== brd7 – BRD7 protein, Xenopus laevis ==

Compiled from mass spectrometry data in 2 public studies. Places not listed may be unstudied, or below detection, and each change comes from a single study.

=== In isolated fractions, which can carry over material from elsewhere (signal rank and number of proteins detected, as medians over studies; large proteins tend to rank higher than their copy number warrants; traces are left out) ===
  egg extract, chromatin; rank 220 of 1100 (2 studies, 180 to 260)

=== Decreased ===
  UV-C irradiated DNA vs untreated DNA — sperm chromatin re-isolated from Xenopus laevis egg extract — 2.2× (n=4)

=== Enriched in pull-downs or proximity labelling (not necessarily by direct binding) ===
  SCAI-N antibody pull-down vs control IgG — antibody pull-downs from Xenopus laevis egg extract — 4.1× (n=4)